## CELE_ZK287.1 (CRC domain-containing protein) in Caenorhabditis elegans

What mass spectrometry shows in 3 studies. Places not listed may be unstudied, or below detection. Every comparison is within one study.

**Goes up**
- UV-B (60 mJ/cm2, 6 h) vs mock treatment — whole L1 larvae of Caenorhabditis elegans (wild type N2) — 1.6× (n=5)
- UV-B (60 mJ/cm2, 6 h) vs mock treatment — whole L1 larvae of Caenorhabditis elegans lin-52(n771) mutants — 1.8× (n=5)
- ufd-3 mutant vs wild type — whole Caenorhabditis elegans worms — 1.8× (n=3)

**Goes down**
- added Sip1 vs no added chaperone — insoluble fraction of lysate from non-synchronized hsp-17 deletion Caenorhabditis elegans heated at 37 °C — 2.8× (n=4)